Title: Hemolymph plasma proteome of Plasmodium berghei-infected adult female Anopheles gambiae mosquitoes (1 to 302 of 907)

Adult female Anopheles gambiae mosquitoes were fed on mice infected with the rodent malaria parasite Plasmodium berghei, and those with sporozoites in their salivary glands were selected. Hemolymph was flushed from the body cavity 19 days after feeding, cleared of cells by centrifugation, and the plasma was profiled by label-free mass spectrometry. By this stage sporozoites have crossed the hemolymph to invade the salivary glands, which the parasites must colonize before transmission to a new host.

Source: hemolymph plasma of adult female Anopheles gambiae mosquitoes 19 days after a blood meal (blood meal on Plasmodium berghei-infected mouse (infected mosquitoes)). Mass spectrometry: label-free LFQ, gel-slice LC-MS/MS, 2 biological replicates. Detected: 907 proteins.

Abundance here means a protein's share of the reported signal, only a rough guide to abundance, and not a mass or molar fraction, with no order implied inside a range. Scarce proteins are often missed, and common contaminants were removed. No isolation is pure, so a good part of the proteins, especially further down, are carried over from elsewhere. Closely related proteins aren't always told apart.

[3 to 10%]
* AGAP001826 – lipophorin
* AGAP002564 – fructose biphosphate aldolase
* AGAP004977 – prophenoloxidase 6
* AGAP006258 – prophenoloxidase 2
* AGAP007827 – Enolase
* AGAP009623 – glyceraldehyde 3-phosphate dehydrogenase
* AGAP029820 – unspecified product

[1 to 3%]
* AGAP000376 – Transferrin
* AGAP003095 – yellow protein
* AGAP003250 – CLIP-domain serine protease
* AGAP004596 – pyruvate kinase
* AGAP007406 – Elongation factor 1-alpha
* AGAP007593 – glycerol-3-phosphate dehydrogenase (NAD+)
* AGAP007939 – starch phosphorylase
* AGAP008060 – imaginal disc growth factor 2
* AGAP008364 – thioester-containing protein 15
* AGAP008802 – Phosphoglycerate kinase
* AGAP010968 – CLIP-domain serine protease
* AGAP011369 – gelsolin
* AGAP011788 – CLIP-domain serine protease
* AGAP011789 – CLIP-domain serine protease
* AGAP011827 – acetyl-CoA acyltransferase

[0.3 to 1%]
* AGAP000162 – Cystathionine beta-synthase
* AGAP000651 – Actin-5C
* AGAP000679 – Aminoacylase
* AGAP001065 – glycine hydroxymethyltransferase
* AGAP001200 – glycogen debranching enzyme
* AGAP001219 – tubulin alpha-4A chain
* AGAP001257 – UTP--glucose-1-phosphate uridylyltransferase
* AGAP001377 – serine protease inhibitor (serpin) 11
* AGAP001630 – Triosephosphate isomerase
* AGAP002925 – poly(U)-specific endoribonuclease
* AGAP003139 – serine protease inhibitor (serpin) 9
* AGAP004976 – prophenoloxidase 8
* AGAP004978 – prophenoloxidase 9
* AGAP005860 – phosphoglucomutase
* AGAP008061 – imaginal disc growth factor 4
* AGAP009751 – angiotensin-converting enzyme 2
* AGAP010428 – 1,4-alpha-glucan branching enzyme
* AGAP010658 – unspecified product
* AGAP011792 – CLIP-domain serine protease
* AGAP012167 – phosphoglucose isomerase (glucose-6-phosphate isomerase)
* AGAP012616 – prophenoloxidase 5

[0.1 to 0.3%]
* AGAP000179 – Amidophosphoribosyltransferase
* AGAP000220 – xylulokinase
* AGAP000565 – thioredoxin reductase
* AGAP000719 – Adenosylhomocysteinase
* AGAP000883 – elongation factor 1-gamma
* AGAP000901 – alanine transaminase
* AGAP001341 – bleomycin hydrolase
* AGAP001420 – 2,3-bisphosphoglycerate-dependent phosphoglycerate mutase
* AGAP001423 – Bifunctional purine biosynthesis protein
* AGAP001662 – unspecified product
* AGAP001884 – fumarate hydratase, class II
* AGAP001989 – unspecified product
* AGAP002032 – unspecified product
* AGAP002076 – heat shock 70kDa protein 1/8
* AGAP002091 – phosphoribosylformylglycinamidine synthase
* AGAP002464 – secreted ferritin G subunit
* AGAP002465 – ferritin heavy chain
* AGAP002557 – glucose dehydrogenase (acceptor)
* AGAP003057 – CLIP-domain serine protease
* AGAP003168 – Isocitrate dehydrogenase
* AGAP003251 – CLIP-domain serine protease
* AGAP003541 – eukaryotic translation elongation factor 1 alpha 1
* AGAP003691 – unspecified product
* AGAP003767 – unspecified product
* AGAP004197 – 6-phosphogluconate dehydrogenase, decarboxylating
* AGAP004324 – Protein yellow
* AGAP004455 – 3-glucan binding protein
* AGAP004598 – Phosphoserine aminotransferase
* AGAP004638 – unspecified product
* AGAP004742 – Pyruvate carboxylase
* AGAP004775 – Xaa-Pro dipeptidase
* AGAP004802 – 4-hydroxyphenylpyruvate dioxygenase
* AGAP004855 – CLIP-domain serine protease
* AGAP004890 – ribose-phosphate pyrophosphokinase
* AGAP004904 – Catalase
* AGAP004975 – prophenoloxidase 3
* AGAP005293 – Tubulin beta chain
* AGAP005693 – leucine-rich immune protein (Coil-less)
* AGAP005837 – carboxylesterase
* AGAP005865 – fumarylacetoacetase
* AGAP006275 – unspecified product
* AGAP006278 – unspecified product
* AGAP006348 – leucine-rich immune protein (Long)
* AGAP006660 – Isocitrate dehydrogenase
* AGAP006911 – serine protease inhibitor (serpin) 2
* AGAP006958 – Heat shock protein 83
* AGAP007033 – Anopheles Plasmodium-responsive Leucine-Rich Repeat 1C
* AGAP007453 – leucine-rich immune protein (Short)
* AGAP007455 – leucine-rich immune protein (Short)
* AGAP007457 – unspecified product
* AGAP007642 – ATP-dependent 6-phosphofructokinase
* AGAP007663 – unspecified product
* AGAP007737 – unspecified product
* AGAP007852 – aconitate hydratase 1 / homoaconitase
* AGAP007918 – xanthine dehydrogenase/oxidase
* AGAP008227 – trehalose 6-phosphate synthase/phosphatase
* AGAP008369 – Vitellogenin domain-containing protein
* AGAP008807 – unspecified product
* AGAP009173 – fructose-1,6-biphosphatase
* AGAP009176 – fatty acid synthase, animal type
* AGAP009224 – PKS_ER domain-containing protein
* AGAP009441 – elongation factor 2
* AGAP009510 – malate dehydrogenase
* AGAP009556 – unspecified product
* AGAP009604 – unspecified product
* AGAP009670 – serine protease inhibitor (serpin) 4
* AGAP009786 – phosphoribosylamine--glycine ligase / phosphoribosylglycinamide formyltransfer
* AGAP009863 – eukaryotic translation initiation factor 4A, isoform 2
* AGAP010156 – ATP citrate lyase
* AGAP010280 – yellow protein
* AGAP010812 – thioester-containing protein 4
* AGAP010815 – Thioester-containing protein 1
* AGAP010929 – tubulin beta-chain
* AGAP011161 – transketolase
* AGAP011780 – CLIP-domain serine protease
* AGAP011791 – CLIP-domain serine protease
* AGAP012048 – Citrate synthase
* AGAP013005 – unspecified product
* AGAP013260 – chitinase
* AGAP028728 – CLIP-domain serine protease
* AGAP029633 – hexokinase
* AGAP029749 – unspecified product

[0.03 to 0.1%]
* AGAP000180 – phosphoribosylaminoimidazole carboxylase
* AGAP000184 – malate dehydrogenase (oxaloacetate-decarboxylating)(NADP+)
* AGAP000380 – 5-nucleotidase
* AGAP000462 – peptidyl-prolyl isomerase F (cyclophilin D)
* AGAP000562 – unspecified product
* AGAP000573 – CLIP-domain serine protease
* AGAP000577 – AMP deaminase
* AGAP000708 – phosphorylase kinase alpha/beta subunit
* AGAP000862 – alpha 1,3-glucosidase
* AGAP000881 – aldehyde dehydrogenase family 7 member A1
* AGAP000953 – 60S ribosomal protein L10-1
* AGAP001501 – Regucalcin protein
* AGAP001903 – NAD-dependent malate dehydrogenase
* AGAP002198 – glycine N-methyltransferase
* AGAP002306 – 60S ribosomal protein L4
* AGAP002341 – unspecified product
* AGAP002378 – Adenylosuccinate lyase
* AGAP002414 – carboxypeptidase D
* AGAP002437 – 40S ribosomal protein S8
* AGAP002499 – methylmalonate-semialdehyde dehydrogenase (acylating), mitochondrial
* AGAP002503 – 4-coumarate:CoA ligase
* AGAP002509 – unspecified product
* AGAP002586 – glycogen(starch) synthase
* AGAP002762 – Chaperonin containing TCP1 subunit 7
* AGAP002830 – C-1-tetrahydrofolate synthase, mitochondrial precursor
* AGAP002884 – V-type H+-transporting ATPase subunit B
* AGAP002914 – galactokinase
* AGAP002919 – 40S ribosomal protein S6
* AGAP002945 – bifunctional glutamyl/prolyl-tRNA synthetase
* AGAP003153 – V-type proton ATPase catalytic subunit A
* AGAP003238 – N-myc downstream regulated
* AGAP003246 – CLIP-domain serine protease
* AGAP003277 – cathepsin D
* AGAP003321 – glycine dehydrogenase
* AGAP003405 – adenylosuccinate synthase
* AGAP003475 – leucyl aminopeptidase
* AGAP003556 – 60S ribosomal protein L3
* AGAP003581 – D-xylulose reductase A
* AGAP003582 – D-xylulose reductase A
* AGAP003584 – L-iditol 2-dehydrogenase
* AGAP003785 – glucose dehydrogenase (acceptor)
* AGAP003790 – annexin B9
* AGAP003960 – unspecified product
* AGAP004142 – aspartate aminotransferase, cytoplasmic
* AGAP004148 – CLIP-domain serine protease
* AGAP004159 – unspecified product
* AGAP004203 – vitellogenin
* AGAP004362 – glutamate dehydrogenase (NAD(P)+)
* AGAP004366 – Multifunctional fusion protein
* AGAP004394 – dipeptidyl-peptidase III
* AGAP004396 – acetyl-CoA hydrolase/transferase (Precursor)
* AGAP004451 – UDPglucose--hexose-1-phosphate uridylyltransferase
* AGAP004533 – cathepsin B
* AGAP004674 – Phenoloxidase inhibitor protein
* AGAP004794 – pancreatic triacylglycerol lipase
* AGAP004944 – unspecified product
* AGAP004981 – prophenoloxidase 4
* AGAP005108 – Proliferation-associated 2G4
* AGAP005131 – 40S ribosomal protein S24
* AGAP005134 – F-type H+-transporting ATPase subunit alpha
* AGAP005175 – acetyl-CoA carboxylase / biotin carboxylase
* AGAP005246 – serine protease inhibitor (serpin) 10
* AGAP005327 – ribonuclease UK114
* AGAP005625 – Class A Scavenger Receptor (SRCR domain) with Serine Protease domain.
* AGAP005630 – transitional endoplasmic reticulum ATPase
* AGAP005662 – acyl-CoA dehydrogenase
* AGAP005672 – staphylococcal nuclease domain-containing protein 1
* AGAP005728 – puromycin-sensitive aminopeptidase
* AGAP005905 – unspecified product
* AGAP005991 – 60S ribosomal protein L14
* AGAP006037 – 60S ribosomal protein L24
* AGAP006228 – carboxylesterase
* AGAP006360 – glutamate synthase (NADPH/NADH)
* AGAP006366 – 2-oxoglutarate dehydrogenase E1 component
* AGAP006421 – antigen 5 related protein 1
* AGAP006478 – Synaptic vesicle membrane protein VAT-1 homolog-like
* AGAP006726 – carboxylesterase
* AGAP006729 – Ester hydrolase C11orf54
* AGAP006821 – acetyl-CoA acyltransferase 2
* AGAP006871 – 40S ribosomal protein S4
* AGAP006910 – serine protease inhibitor (serpin) 3
* AGAP007039 – leucine-rich immune protein (Long)
* AGAP007120 – nucleoside-diphosphate kinase
* AGAP007258 – aconitate hydratase 1 / homoaconitase
* AGAP007500 – lachesin
* AGAP007619 – cytosolic nonspecific dipeptidase
* AGAP007643 – Tyrosine 3-monooxygenase/tryptophan 5-monooxygenase activation protein, beta polypeptide 2
* AGAP007699 – GTP-binding nuclear protein Ran
* AGAP007777 – unspecified product
* AGAP007809 – CYTOSOL_AP domain-containing protein
* AGAP007927 – 60S ribosomal protein L40
* AGAP007975 – pyruvate dehydrogenase E2 component (dihydrolipoamide acetyltransferase)
* AGAP008096 – Sphingomyelin phosphodiesterase
* AGAP008141 – argininosuccinate lyase
* AGAP008265 – seryl-tRNA synthetase
* AGAP008305 – Phosphoglucomutase
* AGAP008368 – thioester-containing protein 14
* AGAP008596 – long-chain-fatty-acid--CoA ligase ACSBG
* AGAP008654 – thioester-containing protein 12
* AGAP008810 – unspecified product
* AGAP008849 – D-3-phosphoglycerate dehydrogenase
* AGAP008929 – threonyl-tRNA synthetase
* AGAP009031 – 60S ribosomal protein L5
* AGAP009033 – heme peroxidase 2
* AGAP009105 – Serine/threonine-protein phosphatase 2A 65 kDa regulatory subunit A beta isoform isoform c
* AGAP009110 – unspecified product
* AGAP009159 – AMP dependent ligase
* AGAP009172 – prolyl oligopeptidase
* AGAP009251 – unspecified product
* AGAP009317 – adenylate kinase
* AGAP009388 – unspecified product
* AGAP009447 – S-adenosylmethionine synthetase
* AGAP009505 – Chaperonin containing TCP1 subunit 4
* AGAP009609 – homogentisate 1,2-dioxygenase
* AGAP009701 – Alanyl-tRNA synthetase
* AGAP009907 – leukotriene-A4 hydrolase
* AGAP009917
* AGAP009922 – salivary purine nucleosidase
* AGAP009944 – Retinal dehydrogenase 2
* AGAP009945 – dihydrodiol dehydrogenase / D-xylose 1-dehydrogenase (NADP)
* AGAP010025 – Rab GDP dissociation inhibitor beta
* AGAP010173 – guanine nucleotide-binding protein subunit beta-like protein
* AGAP010175 – adenylyl cyclase-associated protein 1
* AGAP010229 – beta-ureidopropionase
* AGAP010331 – heat shock protein 110kDa
* AGAP010415 – unspecified product
* AGAP010499 – S-(hydroxymethyl)glutathione dehydrogenase
* AGAP010530 – CLIP-domain serine protease
* AGAP010730 – prophenoloxidase activating factor
* AGAP010733 – Vanin-like protein 1
* AGAP010739 – Glucose-6-phosphate 1-dehydrogenase
* AGAP010814 – thioester-containing protein 6
* AGAP010971 – tubulin alpha
* AGAP011026 – 5 nucleotidase, ecto
* AGAP011050 – aldehyde reductase
* AGAP011053 – unspecified product
* AGAP011054 – thioredoxin peroxidase 2
* AGAP011173 – 60S ribosomal protein L11
* AGAP011197 – Fibrinogen C-terminal domain-containing protein
* AGAP011334 – Failed axon connections protein
* AGAP011515 – Cytoplasmic actin
* AGAP011531 – Selenium-binding protein 2
* AGAP011629 – dihydrolipoamide dehydrogenase
* AGAP011706 – 60S ribosomal protein L27a
* AGAP011765 – Spondin-1
* AGAP011781 – CLIP-domain serine protease
* AGAP011800 – Transaldolase
* AGAP011872 – Ubiquitin-activating enzyme E1
* AGAP012056 – cofilin
* AGAP012261 – UDP-glucose 4-epimerase
* AGAP012407 – protein disulfide-isomerase A1
* AGAP012577 – unspecified product
* AGAP012851 – Aldo-keto reductase family 1, member C3
* AGAP012946 – unspecified product
* AGAP013231 – Nitrilase homolog 2
* AGAP013544 – L-gulonate 3-dehydrogenase
* AGAP028725 – CLIP-domain serine protease
* AGAP029054 – nimrod B2
* AGAP029205 – ATP synthase subunit beta
* AGAP029365 – unspecified product
* AGAP029577 – ATP_bind_3 domain-containing protein
* AGAP029732 – Aldo_ket_red domain-containing protein

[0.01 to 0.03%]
* AGAP002317 – amylase
* AGAP003220 – unspecified product
* AGAP003477 – Chaperonin containing TCP1 subunit 6
* AGAP004593 – EH domain-containing protein 1
* AGAP004747 – Uncharacterized protein C05D11.1
* AGAP004919 – 60S ribosomal protein L15
* AGAP007491 – Sulfhydryl oxidase
* AGAP008604 – glycyl-tRNA synthetase
* AGAP009278 – phosphorylase kinase alpha/beta subunit
* AGAP010830 – thioester-containing protein 9
* AGAP011790 – CLIP-domain serine protease
* AGAP012010 – unspecified product
* AGAP012284 – 60S ribosomal protein L18a
* AGAP029385 – Lipocln_cytosolic_FA-bd_dom domain-containing protein
* AGAP029770 – CLIP domain-containing serine protease

Glyceraldehyde 3-phosphate dehydrogenase, lipophorin and prophenoloxidase 6 head the list, followed by other glycolytic enzymes, transferrin and several CLIP-domain serine proteases involved in the melanization cascade. Nearly all identified proteins are mosquito proteins; parasite proteins make up only a small minority. Perfusion can carry over cytoplasmic proteins from hemocytes or damaged tissue.